== Homo sapiens Mitochondrial chaperone BCS1 (BCS1L) (entries 1 to 221 of 665) ==

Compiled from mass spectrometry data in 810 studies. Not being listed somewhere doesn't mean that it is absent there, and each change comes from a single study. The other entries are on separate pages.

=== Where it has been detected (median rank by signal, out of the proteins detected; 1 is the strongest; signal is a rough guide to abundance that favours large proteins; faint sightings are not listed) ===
* RH36 cells — no. 600 of 4300 (1 study)
* occipital artery — no. 690 of 4200 (1 study)
* temporal artery — no. 700 of 4200 (1 study)
* heart left ventricle — no. 790 of 4300 (4 studies, 550 to 1100)
* head and neck squamous cell carcinoma tumor — no. 1200 of 9200 (1 study)
* patient-derived tumoroids — no. 1000 of 6600 (1 study)
* OV231 cells — no. 1100 of 7200 (1 study)
* BE(2)-C cells — no. 1200 of 7400 (1 study)
* SNU-423 cells — no. 1100 of 6600 (1 study)
* left ventricle — no. 990 of 5000 (5 studies, 520 to 1300)
* interventricular septum — no. 1100 of 5400 (1 study)
* left ventricle myocardium — no. 820 of 2700 (2 studies, 760 to 890)
* myocardium — no. 840 of 2800 (1 study)
* right ventricle myocardium — no. 820 of 2600 (1 study)
* bladder cancer cell lines — no. 1100 of 4900 (1 study)
* heart — no. 850 of 2800 (5 studies, 530 to 1300)
* RD cells — no. 1500 of 7700 (2 studies, 680 to 2200)
* Flp-In T-REx 293 cells — no. 1500 of 8300 (1 study)
* adrenal medulla — no. 850 of 2400 (1 study)
* adrenal gland — no. 1400 of 6300 (3 studies, 880 to 1500)
* proximal tubular epithelial cells — no. 1400 of 6400 (1 study)
* alveolar type 2 epithelial cells — no. 900 of 2600 (1 study)
* PSN1 cells — no. 1700 of 8900 (1 study)
* D283 Med cells — no. 1700 of 9600 (1 study)
* jejunal enterocytes — no. 1400 of 6200 (1 study)
* K029A cells — no. 1500 of 6600 (1 study)
* iPSC-derived midbrain progenitor cells — no. 1500 of 6700 (1 study)
* prostate tumor orthograft (Homo sapiens with Mus musculus) — no. 1000 of 3000 (1 study)
* SK-MEL-28 cells — no. 1600 of 7000 (2 studies, 1400 to 1800)
* iPSC-derived endothelial cells — no. 1600 of 6700 (1 study)
* HEL cells — no. 1400 of 5500 (1 study)
* myospheres — no. 960 of 2500 (1 study)
* diffuse intrinsic pontine glioma cells — no. 1200 of 3800 (1 study)
* liver sinusoidal endothelial cells — no. 1600 of 6800 (1 study)
* N/TERT-1 keratinocytes — no. 1700 of 6900 (1 study)
* pericytes — no. 1600 of 6500 (1 study)
* Hep3B2.1-7 cells — no. 1700 of 6600 (1 study)
* SU.86.86 cells — no. 1800 of 7900 (1 study)
* cultured cancer cells — no. 1900 of 8300 (1 study)
* left atrium — no. 1500 of 5300 (1 study)
* NUGC-4 cells — no. 1000 of 2300 (1 study)
* white matter — no. 1700 of 6900 (1 study)
* iPSC-derived dopaminergic neurons — no. 1900 of 8800 (1 study)
* TT cells — no. 1900 of 8100 (1 study)
* aortic smooth muscle cells — no. 1500 of 5300 (1 study)
* UPMD2 cells — no. 1200 of 3200 (1 study)
* A673 cells — no. 1700 of 5900 (2 studies, 1400 to 2000)
* Hs 578T cells — no. 1600 of 5800 (1 study)
* kidney cortex — no. 1700 of 6200 (1 study)
* AMO-1 cells — no. 1600 of 5300 (1 study)
* jejunal enteroids — no. 1800 of 6700 (1 study)
* bile duct — no. 1500 of 4600 (1 study)
* kidney tubulointerstitium — no. 1800 of 6800 (1 study)
* MIA PaCa-2 cells — no. 1700 of 6100 (9 studies, middle half 1600 to 2300)
* cultured adipocytes — no. 1700 of 6000 (1 study)
* 2-cell embryo — no. 1800 of 6100 (1 study)
* thoracic aorta — no. 1900 of 6800 (1 study)
* LGG275 astrocytoma cells — no. 1700 of 5300 (1 study)
* jejunal mucosa — no. 1800 of 6400 (1 study)
* AML blasts — no. 1700 of 5800 (2 studies, 1300 to 2200)
* primary hepatocytes — no. 1700 of 5400 (2 studies, 1600 to 1700)
* iPSC-derived astrocytes — no. 1900 of 6800 (4 studies, 1400 to 2600)
* hepatocytes — no. 1400 of 3500 (7 studies, 990 to 1600)
* DKFZ-BT40 cells — no. 1700 of 5600 (1 study)
* medulloblastoma — no. 2000 of 7700 (2 studies, 1900 to 2200)
* HMy2.C1R cells — no. 2100 of 7700 (1 study)
* entorhinal cortex — no. 1600 of 4800 (1 study)
* pancreas — no. 1600 of 4500 (5 studies, 960 to 2200)
* telencephalic organoids — no. 1800 of 5900 (1 study)
* HMC3 cells — no. 2200 of 8100 (2 studies, 1200 to 3200)
* endometrium — no. 1500 of 4000 (1 study)
* MCF7-TR cells — no. 1400 of 3100 (1 study)
* breast tumor — no. 1800 of 5700 (2 studies, 1700 to 2000)
* MV4-11 cells — no. 2000 of 6300 (6 studies, 530 to 3800)
* germinal vesicle oocytes — no. 1900 of 6000 (1 study)
* colorectal cancer organoids — no. 1900 of 6200 (3 studies, 1100 to 2100)
* medulloblastoma tumor — no. 2200 of 8300 (1 study)
* pericytes (Homo sapiens with Human immunodeficiency virus 1 with Severe acute respiratory syndrome coronavirus 2) — no. 2000 of 6500 (1 study)
* GSC456 glioblastoma stem cells — no. 2100 of 7000 (1 study)
* skeletal muscle fibers — no. 1200 of 2300 (2 studies, 940 to 1400)
* NB1 cells — no. 2300 of 8300 (2 studies, 2000 to 2500)
* kidney — no. 1600 of 3900 (5 studies, 1100 to 2400)
* hippocampal graft (Homo sapiens with Mus musculus) — no. 2200 of 7600 (1 study)
* pericytes (Homo sapiens with Severe acute respiratory syndrome coronavirus 2) — no. 2000 of 6500 (1 study)
* iPSC-derived neurons — no. 2100 of 6900 (5 studies, 900 to 3500)
* CA1 region of hippocampus — no. 1900 of 5300 (1 study)
* LS180 cells — no. 2700 of 11000 (1 study)
* differentiated neural progenitor cells — no. 2000 of 5900 (1 study)
* prostate cancer organoids — no. 2200 of 7100 (1 study)
* tumor pericytes — no. 1900 of 5600 (1 study)
* brain — no. 1800 of 4900 (4 studies, 1100 to 2200)
* liver — no. 1800 of 4700 (19 studies, middle half 1500 to 2300)
* myotubes — no. 1800 of 4800 (1 study)
* DKFZ-BT66 cells — no. 2000 of 5700 (1 study)
* dermal microvascular endothelial cells — no. 2200 of 6700 (2 studies, 1700 to 2700)
* UPMM2 cells — no. 1500 of 3000 (1 study)
* OE33 cells — no. 1800 of 4600 (2 studies, 1400 to 2200)
* right atrial appendage — no. 1700 of 3900 (1 study)
* blastocyst — no. 2000 of 5800 (1 study)
* BT12 cells — no. 1300 of 2400 (1 study)
* induced neurons — no. 2300 of 7600 (3 studies, 2200 to 2800)
* acute myeloid leukemia cells — no. 1800 of 4300 (1 study)
* PEO1 cells — no. 2100 of 6300 (1 study)
* mature monocyte-derived dendritic cells (Homo sapiens with human herpesvirus 2) — no. 1700 of 3800 (1 study)
* OV81.2 cells — no. 2300 of 7200 (1 study)
* MKN45 cells — no. 1400 of 2400 (1 study)
* prefrontal cortex — no. 2500 of 8500 (1 study)
* HEK293T cells (Homo sapiens with Severe acute respiratory syndrome coronavirus 2) — no. 2000 of 5200 (1 study)
* Huh7 cells (Homo sapiens with SARS coronavirus) — no. 2200 of 6500 (1 study)
* hepatic stellate cells — no. 2200 of 6400 (1 study)
* CD8+ CAR-T cells — no. 2200 of 6400 (1 study)
* perirhinal cortex — no. 1900 of 4900 (1 study)
* SW1710 cells — no. 1400 of 2500 (1 study)
* DAOY cells — no. 2100 of 5900 (2 studies, 1800 to 2500)
* SK-BR-3 cells — no. 2100 of 5600 (1 study)
* epithelial cells — no. 1500 of 2900 (1 study)
* hepatocyte spheroids — no. 1600 of 3200 (3 studies, 1500 to 1800)
* UPMM3 cells — no. 1600 of 3200 (1 study)
* KM12 cells — no. 2300 of 6700 (1 study)
* skin tumor — no. 2300 of 6500 (1 study)
* pancreatic neuroendocrine neoplasm — no. 2300 of 7000 (1 study)
* MCF10A cells — no. 2300 of 6800 (6 studies, 2000 to 3000)
* liver spheroids — no. 2200 of 5900 (1 study)
* NCI-H660 cells — no. 2700 of 9500 (1 study)
* MEG-01 cells — no. 2400 of 7300 (2 studies, 2100 to 2700)
* SK-N-BE(2)-C cells — no. 1900 of 4700 (1 study)
* muscle-tendon tissue — no. 1500 of 3000 (1 study)
* lung adenocarcinoma cells — no. 2400 of 7100 (2 studies, 2100 to 2700)
* mobilized peripheral blood CD34+ cells — no. 2600 of 8300 (1 study)
* exocrine pancreas parenchyma — no. 2200 of 5900 (1 study)
* HSMM-C3 cells — no. 1800 of 4100 (1 study)
* right atrium — no. 2100 of 5200 (2 studies, 1500 to 2600)
* substantia nigra — no. 2000 of 5000 (2 studies, 1700 to 2400)
* 293T cells — no. 2100 of 5400 (2 studies, 1700 to 2500)
* 293T cells (Homo sapiens with Severe acute respiratory syndrome coronavirus 2) — no. 2500 of 7600 (1 study)
* H1299 cells — no. 2500 of 7300 (3 studies, 1700 to 3700)
* organotypic epidermis — no. 2400 of 6700 (1 study)
* leukemic stem/progenitor cells — no. 2600 of 7800 (1 study)
* MEL202 R625G-DEG cells — no. 2600 of 7900 (1 study)
* temporal cortex — no. 2000 of 4800 (2 studies, 1700 to 2300)
* SK-N-BE(2) cells — no. 2400 of 6600 (2 studies, 2000 to 2800)
* colon mucosa — no. 2000 of 4900 (1 study)
* HEK293T cells — no. 2300 of 6200 (31 studies, middle half 1700 to 2900)
* peripheral blood leukocytes — no. 1900 of 4100 (1 study)
* COR-L24 cells — no. 2700 of 8500 (1 study)
* 1321N1 cells — no. 3100 of 11000 (1 study)
* mammary xenograft tumor (Homo sapiens with Mus musculus) — no. 2700 of 8100 (1 study)
* BT-474 cells — no. 2600 of 7700 (2 studies, 2200 to 3000)
* MCF7 and T47D cells — no. 2600 of 7400 (1 study)
* RKO cells — no. 2500 of 7000 (5 studies, 2200 to 3100)
* HD-MB03 cells — no. 2000 of 4300 (2 studies, 1300 to 2700)
* cortical organoids — no. 2100 of 4900 (3 studies, 1900 to 2900)
* LNCaP cells — no. 2400 of 6100 (6 studies, 1400 to 3300)
* low-grade serous ovarian cancer cells — no. 1800 of 3400 (1 study)
* sperm — no. 2500 of 6800 (2 studies, 1700 to 3300)
* Purkinje cells — no. 1800 of 3400 (1 study)
* MKL-1 cells (Homo sapiens with Merkel cell polyomavirus) — no. 1900 of 3900 (1 study)
* HPAC cells — no. 2400 of 6100 (1 study)
* peripheral blood AML blasts — no. 2300 of 5500 (1 study)
* AsPC-1 cells — no. 2500 of 6700 (1 study)
* internal thoracic artery endothelial cells — no. 1700 of 3000 (1 study)
* HUVEC-CS cells — no. 2400 of 5900 (1 study)
* HepaRG cells — no. 1500 of 2300 (2 studies, 1400 to 1500)
* retinal pigment epithelium — no. 2600 of 7100 (1 study)
* cultured breast cell line — no. 2600 of 6900 (1 study)
* HCCLM3 cells — no. 2400 of 5800 (1 study)
* HT-1080 cells — no. 2800 of 8200 (3 studies, 2200 to 3200)
* QH cells — no. 1800 of 3500 (1 study)
* pancreatic cancer cells — no. 2600 of 7000 (2 studies, 1700 to 3500)
* placenta barrier model — no. 2600 of 7000 (1 study)
* cerebral cortex — no. 2300 of 5500 (3 studies, 2100 to 3000)
* dentate gyrus — no. 2200 of 4900 (1 study)
* rectal cancer — no. 2000 of 4000 (1 study)
* Huh7 cells (Homo sapiens with Severe acute respiratory syndrome coronavirus 2) — no. 2700 of 7600 (1 study)
* kidney tubules — no. 2200 of 5000 (1 study)
* N/TERT keratinocytes — no. 2100 of 4700 (1 study)
* AML cells — no. 2400 of 5800 (4 studies, 1700 to 2700)
* skeletal muscle myotubes — no. 1800 of 3400 (2 studies, 1600 to 2100)
* WaGa cells (Homo sapiens with Merkel cell polyomavirus) — no. 2000 of 4200 (1 study)
* A549 cells (Homo sapiens with Influenza A virus) — no. 2900 of 8600 (3 studies, 2200 to 5100)
* valve interstitial cells — no. 2800 of 7600 (1 study)
* Capan-2 cells — no. 2200 of 4900 (1 study)
* WM239A cells — no. 2700 of 7200 (1 study)
* CD34+ bone marrow cells — no. 2000 of 4100 (1 study)
* SF188 cells — no. 1700 of 2800 (1 study)
* paraganglioma — no. 1900 of 3500 (1 study)
* adipocytes — no. 2000 of 3700 (2 studies, 1200 to 2700)
* OECM-1 cells — no. 2600 of 6700 (1 study)
* Ramos cells — no. 2600 of 6700 (2 studies, 2300 to 3000)
* HepG2 cells — no. 2600 of 6400 (18 studies, middle half 2000 to 3000)
* intestinal epithelial cell monolayers — no. 2400 of 5500 (1 study)
* OVCAR-3 cells — no. 3000 of 8700 (2 studies, 2500 to 3500)
* BT40 cells — no. 2200 of 4600 (1 study)
* HUVEC — no. 2600 of 6500 (5 studies, 1500 to 4400)
* pancreatic tumor epithelium — no. 1800 of 3200 (1 study)
* high-grade glioma — no. 1600 of 2300 (1 study)
* T-REx-293 cells — no. 2800 of 7100 (2 studies, 2600 to 2900)
* UM-UC-3 cells — no. 2100 of 4100 (2 studies, 1200 to 3000)
* SK-HEP-1 cells — no. 2000 of 3600 (1 study)
* A549 cells (Homo sapiens with Human adenovirus C serotype 5) — no. 2500 of 5600 (1 study)
* HaCaT cells — no. 3100 of 9000 (2 studies, 2600 to 3600)
* fibroblasts — no. 2700 of 6800 (3 studies, 2600 to 4300)
* H4 neuroglioma cells — no. 1900 of 3500 (1 study)
* brainstem — no. 2100 of 4000 (1 study)
* PeTa cells — no. 2000 of 3700 (1 study)
* MDA-MB-468 cells — no. 2700 of 6700 (3 studies, 2300 to 3400)
* cerebellum — no. 2000 of 3500 (4 studies, 1500 to 2400)
* HL-60 cells — no. 2500 of 5500 (4 studies, 2300 to 2800)
* midbrain organoids — no. 2600 of 6300 (1 study)
* hippocampus — no. 2400 of 5000 (2 studies, 1800 to 2900)
* prostate cancer cells — no. 3000 of 8400 (2 studies, 2800 to 3300)
* colon goblet cells — no. 2700 of 6800 (1 study)
* A549 cells — no. 2700 of 6700 (20 studies, middle half 2300 to 3600)
* OMM2.3 cells — no. 1900 of 3300 (1 study)
* K562 cells — no. 2700 of 6500 (18 studies, middle half 2400 to 3500)
* enteroids — no. 2700 of 6300 (1 study)
* MNT-1 cells — no. 2600 of 5800 (2 studies, 2200 to 2900)
* MOLM-13 cells — no. 2300 of 4800 (4 studies, 1200 to 3800)
* Calu-3 cells (Homo sapiens with Severe acute respiratory syndrome coronavirus 2) — no. 2900 of 7400 (4 studies, 2200 to 3500)
* KURAMOCHI cells — no. 2400 of 5100 (1 study)
* VCaP cells — no. 2700 of 6300 (2 studies, 2500 to 2800)